Title: Compounds identified in an ethanol extract of hemp (Cannabis sativa) seeds

Whole hemp seeds were extracted with ethanol and analysed by reversed-phase liquid chromatography with tandem mass spectrometry in positive ion mode, as part of a food survey of grains and nuts. Compounds were named by matching fragment spectra to reference libraries, which favours metabolites with good library coverage.

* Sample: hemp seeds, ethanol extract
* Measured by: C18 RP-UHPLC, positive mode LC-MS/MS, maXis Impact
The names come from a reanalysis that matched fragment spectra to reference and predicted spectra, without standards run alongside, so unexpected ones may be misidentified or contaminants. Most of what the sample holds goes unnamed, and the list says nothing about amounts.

Glycerophosphocholine; Histidine; Phenylalanine; Tryptophan; Tyrosine.

The identified compounds are mostly free amino acids, including histidine and the three aromatic amino acids, together with glycerophosphocholine, a product of phospholipid turnover.